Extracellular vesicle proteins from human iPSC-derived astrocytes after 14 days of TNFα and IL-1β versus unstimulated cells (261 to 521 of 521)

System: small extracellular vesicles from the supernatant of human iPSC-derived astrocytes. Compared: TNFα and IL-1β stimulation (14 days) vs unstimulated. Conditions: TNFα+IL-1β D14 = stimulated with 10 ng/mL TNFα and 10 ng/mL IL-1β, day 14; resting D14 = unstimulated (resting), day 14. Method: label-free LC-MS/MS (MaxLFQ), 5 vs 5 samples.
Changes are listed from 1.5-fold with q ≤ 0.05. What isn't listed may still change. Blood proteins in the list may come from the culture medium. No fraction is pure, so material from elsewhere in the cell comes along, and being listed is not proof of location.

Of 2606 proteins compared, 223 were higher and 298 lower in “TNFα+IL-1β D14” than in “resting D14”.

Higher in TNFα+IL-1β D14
gene	name	factor	same_direction_in	q
GTPBP1	GTP-binding protein 1	2x	5/5	0.007
ESYT1	Extended synaptotagmin-1	2x	5/5	0.01
COPB1	Coatomer subunit beta	2x	5/5	0.01
TMX1	Thioredoxin-related transmembrane protein 1	2x	5/5	0.03
PTPN12	Tyrosine-protein phosphatase non-receptor type 12	2x	5/5	0.04
ARPC1B	Actin-related protein 2/3 complex subunit 1B	2x	5/5	0.006
MTR	Methionine synthase	2x	5/5	0.02
TUFM	Elongation factor Tu, mitochondrial	1.9x	5/5	0.04
GLUL	Glutamine synthetase	1.9x	5/5	0.01
EIF3C/EIF3CL	Eukaryotic translation initiation factor 3 subunit C	1.9x	5/5	0.04
HNRNPU	Heterogeneous nuclear ribonucleoprotein U	1.9x	5/5	0.05
EIF3E	Eukaryotic translation initiation factor 3 subunit E	1.9x	5/5	0.02
GCN1	Stalled ribosome sensor GCN1	1.9x	5/5	0.04
HDLBP	Vigilin	1.9x	5/5	0.04
COPG1	Coatomer subunit gamma-1	1.9x	5/5	0.006
ACLY	ATP-citrate synthase	1.9x	5/5	0.008
UBR4	E3 ubiquitin-protein ligase UBR4	1.9x	5/5	0.01
CD276	CD276 antigen	1.9x	5/5	0.02
EIF4G1	Eukaryotic translation initiation factor 4 gamma 1	1.9x	5/5	0.05
VARS1	Valine--tRNA ligase	1.9x	5/5	0.04
EIF3L	Eukaryotic translation initiation factor 3 subunit L	1.9x	5/5	0.005
PCNA	Proliferating cell nuclear antigen	1.9x	5/5	0.02
RPL10	Large ribosomal subunit protein uL16	1.9x	4/4	0.05
EGFR	Epidermal growth factor receptor	1.8x	5/5	0.02
MYL12A/MYL12B	Myosin regulatory light chain 12A	1.8x	5/5	0.004
RPL38	Large ribosomal subunit protein eL38	1.8x	4/4	0.03
EIF3F	Eukaryotic translation initiation factor 3 subunit F	1.8x	5/5	0.03
MARS1	Methionine--tRNA ligase, cytoplasmic	1.8x	5/5	0.02
MYO1C	Unconventional myosin-Ic	1.8x	5/5	0.04
PFKL	ATP-dependent 6-phosphofructokinase, liver type	1.8x	5/5	0.005
PDIA3	Protein disulfide-isomerase A3	1.8x	5/5	0.03
RPL4	Large ribosomal subunit protein uL4	1.8x	5/5	0.01
RPL27	Large ribosomal subunit protein eL27	1.8x	5/5	0.04
VAV2	Guanine nucleotide exchange factor VAV2	1.8x	5/5	0.008
SEC22B	Vesicle-trafficking protein SEC22b	1.8x	5/5	0.02
WDR44	WD repeat-containing protein 44	1.8x	5/5	0.04
TECR	Very-long-chain enoyl-CoA reductase	1.8x	4/4	0.04
EIF3K	Eukaryotic translation initiation factor 3 subunit K	1.8x	4/4	0.02
AIMP1	Aminoacyl tRNA synthase complex-interacting multifunctional protein 1	1.8x	5/5	0.01
VPS13C	Intermembrane lipid transfer protein VPS13C	1.8x	5/5	0.02
EPRS1	Bifunctional glutamate/proline--tRNA ligase	1.8x	5/5	0.009
SQSTM1	Sequestosome-1	1.8x	5/5	0.04
PDIA4	Protein disulfide-isomerase A4	1.7x	5/5	0.05
PLAA	Phospholipase A-2-activating protein	1.7x	5/5	0.02
RPS14	Small ribosomal subunit protein uS11	1.7x	5/5	0.01
ROCK2	Rho-associated protein kinase 2	1.7x	5/5	0.002
RANGAP1	Ran GTPase-activating protein 1	1.7x	5/5	0.009
PRMT1	Protein arginine N-methyltransferase 1	1.7x	5/5	0.02
COPB2	Coatomer subunit beta'	1.7x	5/5	0.008
RACK1	Small ribosomal subunit protein RACK1	1.7x	5/5	0.02
RPN1	Dolichyl-diphosphooligosaccharide--protein glycosyltransferase subunit 1	1.7x	5/5	0.04
RPL10A	Large ribosomal subunit protein uL1	1.7x	5/5	0.02
ARL1	ADP-ribosylation factor-like protein 1	1.7x	5/5	0.03
UNC45A	Protein unc-45 homolog A	1.7x	5/5	0.04
PDXK	Pyridoxal kinase	1.7x	5/5	0.02
PSMA3	Proteasome subunit alpha type-3	1.7x	5/5	0.01
LGALS1	Galectin-1	1.7x	5/5	0.009
TRIM25	E3 ubiquitin/ISG15 ligase TRIM25	1.7x	5/5	0.01
RPL12	Large ribosomal subunit protein uL11	1.7x	5/5	0.04
CORO7	Coronin-7	1.7x	5/5	0.02
SCFD1	Sec1 family domain-containing protein 1	1.7x	5/5	0.05
ATP2B1	Plasma membrane calcium-transporting ATPase 1	1.6x	5/5	0.02
MAT2B	Methionine adenosyltransferase 2 subunit beta	1.6x	5/5	0.02
TIGAR	Fructose-2,6-bisphosphatase TIGAR	1.6x	5/5	0.04
TUBB	Tubulin beta chain	1.6x	5/5	0.04
RPL13	Large ribosomal subunit protein eL13	1.6x	5/5	0.02
UBA6	Ubiquitin-like modifier-activating enzyme 6	1.6x	5/5	0.02
PSMB1	Proteasome subunit beta type-1	1.6x	5/5	0.03
RPL24	Large ribosomal subunit protein eL24	1.6x	5/5	0.03
UMPS	Uridine 5'-monophosphate synthase	1.6x	5/5	0.05
ABCF1	ATP-binding cassette sub-family F member 1	1.6x	5/5	0.02
FAHD2A/FAHD2B	Oxaloacetate tautomerase FAHD2A, mitochondrial	1.6x	5/5	0.02
TMED10	Transmembrane emp24 domain-containing protein 10	1.6x	5/5	0.04
USP9X	Ubiquitin carboxyl-terminal hydrolase 9X	1.6x	5/5	0.01
PPP6R3	Serine/threonine-protein phosphatase 6 regulatory subunit 3	1.6x	5/5	0.03
EIF3I	Eukaryotic translation initiation factor 3 subunit I	1.6x	5/5	0.02
USO1	General vesicular transport factor p115	1.6x	5/5	0.04
PSMB2	Proteasome subunit beta type-2	1.6x	5/5	0.02
MYL6	Myosin light polypeptide 6	1.6x	5/5	0.006
MYO1B	Unconventional myosin-Ib	1.6x	5/5	0.05
ABCF2	ATP-binding cassette sub-family F member 2	1.5x	5/5	0.03
CAD	Multifunctional protein CAD	1.5x	5/5	0.04
LRRC8A	Volume-regulated anion channel subunit LRRC8A	1.5x	5/5	0.04
ATIC	Bifunctional purine biosynthesis protein ATIC	1.5x	5/5	0.01
PSMA6	Proteasome subunit alpha type-6	1.5x	5/5	0.04
SEC13	Protein SEC13 homolog	1.5x	5/5	0.05
HSP90AB1	Heat shock protein HSP 90-beta	1.5x	5/5	0.02
FBXL20	F-box/LRR-repeat protein 20	1.5x	5/5	0.05
PRKAR2A	cAMP-dependent protein kinase type II-alpha regulatory subunit	1.5x	5/5	0.01
PSMA5	Proteasome subunit alpha type-5	1.5x	5/5	0.03

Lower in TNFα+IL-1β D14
gene	description	factor	same_direction_in	q
SYT11	Synaptotagmin-11	2.3x	5/5	0.006
EFR3B	Protein EFR3 homolog B	2.3x	3/3	0.02
NLGN2	Neuroligin-2	2.3x	3/3	0.006
FAM171B	Protein FAM171B	2.3x	5/5	0.004
CELSR2	Cadherin EGF LAG seven-pass G-type receptor 2	2.3x	5/5	0.002
SRGAP1	SLIT-ROBO Rho GTPase-activating protein 1	2.3x	5/5	0.006
TENM4	Teneurin-4	2.3x	5/5	0.007
MTURN	Maturin	2.3x	3/3	0.03
EPHB3	Ephrin type-B receptor 3	2.3x	5/5	0.05
DIP2B	Disco-interacting protein 2 homolog B	2.2x	5/5	0.005
NOTCH3	Neurogenic locus notch homolog protein 3	2.2x	5/5	0.006
CELSR1	Cadherin EGF LAG seven-pass G-type receptor 1	2.2x	5/5	0.0009
BMPR1A	Bone morphogenetic protein receptor type-1A	2.2x	3/3	0.01
BROX	BRO1 domain-containing protein BROX	2.2x	5/5	0.02
HEG1	Protein HEG homolog 1	2.2x	5/5	0.03
PLCD3	1-phosphatidylinositol 4,5-bisphosphate phosphodiesterase delta-3	2.2x	5/5	0.004
PHLDB1	Pleckstrin homology-like domain family B member 1	2.2x	5/5	0.002
HEATR5A	HEAT repeat-containing protein 5A	2.2x	2/2	0.05
GNAO1	Guanine nucleotide-binding protein G(o) subunit alpha	2.2x	5/5	0.02
AHNAK2	Protein AHNAK2	2.2x	5/5	0.002
FARP1	FERM, ARHGEF and pleckstrin domain-containing protein 1	2.2x	5/5	0.006
FRS2	Fibroblast growth factor receptor substrate 2	2.2x	5/5	0.003
CXADR	Coxsackievirus and adenovirus receptor	2.2x	5/5	0.002
MINDY2	Ubiquitin carboxyl-terminal hydrolase MINDY-2	2.2x	3/3	0.05
C1orf226	Uncharacterized protein C1orf226	2.1x	4/4	0.01
ACVR2A	Activin receptor type-2A	2.1x	3/3	0.04
SEPTIN3	Neuronal-specific septin-3	2.1x	5/5	0.04
NEO1	Neogenin	2.1x	5/5	0.008
RPS27A	Ubiquitin-ribosomal protein eS31 fusion protein	2.1x	5/5	0.006
LIPG	Endothelial lipase	2.1x	5/5	0.03
PLTP	Phospholipid transfer protein	2.1x	5/5	0.03
PELI1	E3 ubiquitin-protein ligase pellino homolog 1	2.1x	5/5	0.03
NOTCH2	Neurogenic locus notch homolog protein 2	2.1x	5/5	0.005
PKP1	Plakophilin-1	2.1x	3/3	0.03
LAMA4	Laminin subunit alpha-4	2.1x	5/5	0.02
TSG101	Tumor susceptibility gene 101 protein	2.1x	5/5	0.002
GLIPR2	Golgi-associated plant pathogenesis-related protein 1	2.1x	5/5	0.006
GNAZ	Guanine nucleotide-binding protein G(z) subunit alpha	2.1x	5/5	0.008
PTK7	Inactive tyrosine-protein kinase 7	2.1x	5/5	0.04
EPB41L3	Band 4.1-like protein 3	2.1x	5/5	0.005
TOM1L1	TOM1-like protein 1	2.1x	5/5	0.03
RAB6B	Ras-related protein Rab-6B	2.1x	5/5	0.005
RGS12	Regulator of G-protein signaling 12	2.1x	5/5	0.04
TMEM132A	Transmembrane protein 132A	2.1x	5/5	0.02
CHMP2B	Charged multivesicular body protein 2b	2.1x	5/5	0.002
TSPAN6	Tetraspanin-6	2.1x	5/5	0.02
GAB1	GRB2-associated-binding protein 1	2.1x	5/5	0.01
NHERF1	Na(+)/H(+) exchange regulatory cofactor NHE-RF1	2x	5/5	0.005
CTSD	Cathepsin D	2x	5/5	0.01
NOS1AP	Carboxyl-terminal PDZ ligand of neuronal nitric oxide synthase protein	2x	5/5	0.02
JPT1	Jupiter microtubule associated homolog 1	2x	5/5	0.02
CAPN7	Calpain-7	2x	5/5	0.003
EVA1B	Protein eva-1 homolog B	2x	5/5	0.01
CAPN5	Calpain-5	2x	5/5	0.01
CKB	Creatine kinase B-type	2x	5/5	0.05
RFTN2	Raftlin-2	2x	5/5	0.008
OTC	Ornithine transcarbamylase, mitochondrial	2x	4/4	0.03
AGRN	Agrin	2x	5/5	0.02
GNG12	Guanine nucleotide-binding protein G(I)/G(S)/G(O) subunit gamma-12	2x	5/5	0.04
SLC44A1	Choline transporter-like protein 1	2x	5/5	0.01
CHMP2A	Charged multivesicular body protein 2a	2x	5/5	0.005
CTNNB1	Catenin beta-1	2x	5/5	0.004
DNAJB2	DnaJ homolog subfamily B member 2	2x	5/5	0.01
CPNE2	Copine-2	2x	5/5	0.002
CA14	Carbonic anhydrase 14	2x	3/3	0.04
PSMB6	Proteasome subunit beta type-6	2x	5/5	0.02
PGM5	Phosphoglucomutase-like protein 5	2x	3/3	0.03
CHMP1A	Charged multivesicular body protein 1a	2x	5/5	0.004
PSAT1	Phosphoserine aminotransferase	2x	5/5	0.01
MEGF8	Multiple epidermal growth factor-like domains protein 8	1.9x	5/5	0.01
NF2	Merlin	1.9x	5/5	0.04
PACSIN2	Protein kinase C and casein kinase substrate in neurons protein 2	1.9x	5/5	0.005
SLC44A2	Choline transporter-like protein 2	1.9x	5/5	0.03
FLVCR1	Choline/ethanolamine transporter FLVCR1	1.9x	4/4	0.04
GPRC5B	G-protein coupled receptor family C group 5 member B	1.9x	5/5	0.04
PVR	Poliovirus receptor	1.9x	5/5	0.01
VPS4B	Vacuolar protein sorting-associated protein 4B	1.9x	5/5	0.002
PCDHGB6	Protocadherin gamma-B6	1.9x	5/5	0.02
LGALS3BP	Galectin-3-binding protein	1.9x	5/5	0.02
ANTXR1	Anthrax toxin receptor 1	1.9x	5/5	0.01
MAP2	Microtubule-associated protein 2	1.9x	5/5	0.009
SPECC1	Cytospin-B	1.9x	5/5	0.04
RAP2A	Ras-related protein Rap-2a	1.9x	5/5	0.03
FHL1	Four and a half LIM domains protein 1	1.9x	5/5	0.009
DDR1	Epithelial discoidin domain-containing receptor 1	1.9x	5/5	0.006
PXN	Paxillin	1.9x	5/5	0.02
CLU	Clusterin	1.9x	5/5	0.03
SERINC1	Serine incorporator 1	1.9x	5/5	0.02
ARL3	ADP-ribosylation factor-like protein 3	1.9x	5/5	0.02
PTPN11	Tyrosine-protein phosphatase non-receptor type 11	1.9x	5/5	0.005
CARMIL1	F-actin-uncapping protein LRRC16A	1.9x	5/5	0.008
PLCD1	1-phosphatidylinositol 4,5-bisphosphate phosphodiesterase delta-1	1.8x	5/5	0.01
ITGA6	Integrin alpha-6	1.8x	5/5	0.02
PLXNA3	Plexin-A3	1.8x	5/5	0.02
VPS28	Vacuolar protein sorting-associated protein 28 homolog	1.8x	5/5	0.005
WASF2	Actin-binding protein WASF2	1.8x	5/5	0.003
DIP2C	Disco-interacting protein 2 homolog C	1.8x	5/5	0.01
TLN2	Talin-2	1.8x	5/5	0.006
UBTD2	Ubiquitin domain-containing protein 2	1.8x	5/5	0.01
ALCAM	CD166 antigen	1.8x	5/5	0.02
DAAM1	Disheveled-associated activator of morphogenesis 1	1.8x	5/5	0.01
ITM2B	Integral membrane protein 2B	1.8x	4/4	0.04
ITFG1	T-cell immunomodulatory protein	1.8x	5/5	0.03
TOM1L2	TOM1-like protein 2	1.8x	5/5	0.01
RAB23	Ras-related protein Rab-23	1.8x	5/5	0.03
AHNAK	Neuroblast differentiation-associated protein AHNAK	1.8x	5/5	0.02
ADAM10	Disintegrin and metalloproteinase domain-containing protein 10	1.8x	5/5	0.02
ARHGAP12	Rho GTPase-activating protein 12	1.8x	5/5	0.02
CCM2	Cerebral cavernous malformations 2 protein	1.8x	5/5	0.02
TOM1	Target of Myb1 membrane trafficking protein	1.8x	5/5	0.04
ADD1	Alpha-adducin	1.8x	5/5	0.01
SEPTIN5	Septin-5	1.8x	5/5	0.03
CHRDL1	Chordin-like protein 1	1.8x	3/3	0.04
DMD	Dystrophin	1.8x	5/5	0.02
ADD3	Gamma-adducin	1.7x	5/5	0.007
PACSIN3	Protein kinase C and casein kinase substrate in neurons protein 3	1.7x	5/5	0.02
STAMBP	STAM-binding protein	1.7x	5/5	0.006
PLXNB1	Plexin-B1	1.7x	5/5	0.02
TPPP3	Tubulin polymerization-promoting protein family member 3	1.7x	5/5	0.05
ARVCF	Splicing regulator ARVCF	1.7x	5/5	0.02
LRRC4B	Leucine-rich repeat-containing protein 4B	1.7x	5/5	0.02
CSNK1A1/CSNK1A1L	Casein kinase I isoform alpha	1.7x	5/5	0.04
RP2	Protein XRP2	1.7x	5/5	0.01
SLC4A2	Anion exchange protein 2	1.7x	4/4	0.04
ADAM9	Disintegrin and metalloproteinase domain-containing protein 9	1.7x	5/5	0.02
UGP2	UTP--glucose-1-phosphate uridylyltransferase	1.7x	5/5	0.005
VTA1	Vacuolar protein sorting-associated protein VTA1 homolog	1.7x	5/5	0.006
ABI2	Abl interactor 2	1.7x	5/5	0.02
NAV1	Neuron navigator 1	1.7x	3/3	0.04
TRIM2	Tripartite motif-containing protein 2	1.7x	5/5	0.04
MOB1A/MOB1B	MOB kinase activator 1A	1.7x	5/5	0.03
GPM6B	Neuronal membrane glycoprotein M6-b	1.7x	5/5	0.04
CDH2	Cadherin-2	1.7x	5/5	0.02
CRK	Adapter molecule crk	1.7x	5/5	0.02
PDAP1	28 kDa heat- and acid-stable phosphoprotein	1.6x	5/5	0.04
CASP6	Caspase-6	1.6x	5/5	0.03
CFL2	Cofilin-2	1.6x	5/5	0.02
FYN	Tyrosine-protein kinase Fyn	1.6x	4/5	0.05
MARK3	MAP/microtubule affinity-regulating kinase 3	1.6x	5/5	0.01
ERC1	ELKS/Rab6-interacting/CAST family member 1	1.6x	5/5	0.02
STX12	Syntaxin-12	1.6x	5/5	0.03
QDPR	Dihydropteridine reductase	1.6x	5/5	0.02
SLC39A6	Zinc transporter ZIP6	1.6x	5/5	0.02
C12orf57	Protein C10	1.6x	5/5	0.04
FLNC	Filamin-C	1.6x	5/5	0.04
FARP2	FERM, ARHGEF and pleckstrin domain-containing protein 2	1.6x	5/5	0.02
PDCD6IP	Programmed cell death 6-interacting protein	1.6x	5/5	0.03
IST1	IST1 homolog	1.6x	5/5	0.009
CHMP4B	Charged multivesicular body protein 4b	1.6x	5/5	0.01
EPB41L5	Band 4.1-like protein 5	1.6x	5/5	0.05
VPS36	Vacuolar protein-sorting-associated protein 36	1.6x	5/5	0.05
GNAS	Guanine nucleotide-binding protein G(s) subunit alpha isoforms XLas	1.6x	4/5	0.04
MPZL1	Myelin protein zero-like protein 1	1.6x	5/5	0.04
LIN7C	Protein lin-7 homolog C	1.6x	5/5	0.02
BRK1	Protein BRICK1	1.6x	5/5	0.02
INPP5A	Inositol polyphosphate-5-phosphatase A	1.6x	5/5	0.04
CADM1	Cell adhesion molecule 1	1.6x	5/5	0.02
MGRN1	E3 ubiquitin-protein ligase MGRN1	1.6x	5/5	0.02
CA2	Carbonic anhydrase 2	1.6x	5/5	0.04
CNP	2',3'-cyclic-nucleotide 3'-phosphodiesterase	1.6x	5/5	0.05
ITGB1BP1	Integrin beta-1-binding protein 1	1.6x	5/5	0.03
KRIT1	Krev interaction trapped protein 1	1.6x	5/5	0.05
TOLLIP	Toll-interacting protein	1.6x	5/5	0.01
SLC16A1	Monocarboxylate transporter 1	1.6x	5/5	0.02
DSTN	Destrin	1.6x	5/5	0.009
VANGL1	Vang-like protein 1	1.6x	5/5	0.04
IGSF3	Immunoglobulin superfamily member 3	1.6x	5/5	0.02
YKT6	Synaptobrevin homolog YKT6	1.5x	5/5	0.02
EPS15	Epidermal growth factor receptor substrate 15	1.5x	5/5	0.05
DBN1	Drebrin	1.5x	5/5	0.03
AIDA	Axin interactor, dorsalization-associated protein	1.5x	5/5	0.02